ubc8 Ubiquitin-conjugating enzyme E2 8, Schizosaccharomyces pombe

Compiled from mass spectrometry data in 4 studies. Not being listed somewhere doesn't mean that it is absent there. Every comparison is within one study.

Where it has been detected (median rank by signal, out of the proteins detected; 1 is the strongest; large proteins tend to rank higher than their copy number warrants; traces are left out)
cultured cells | rank 1300 of 3000 (2 studies, 1200 to 1300)

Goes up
fission yeast p41-nmt1:slp1 cells grown in EMM; thiamine (4 h, slp1 repression) vs 0 h: 1.8x (n=4)
fission yeast p41-nmt1:slp1 cells grown in EMM; thiamine (5 h, slp1 repression) vs 0 h: 2.1x (n=4)
fission yeast p41-nmt1:slp1 cells grown in EMM; thiamine (6 h, slp1 repression) vs 0 h: 2.5x (n=4)
Schizosaccharomyces pombe whole-cell lysates; phosphate-free medium for 8 h vs before starvation: 1.8x
Schizosaccharomyces pombe whole-cell lysates; phosphate-free medium for 12 h vs before starvation: 2x
Schizosaccharomyces pombe whole-cell lysates; phosphate-free medium for 24 h vs before starvation: 2x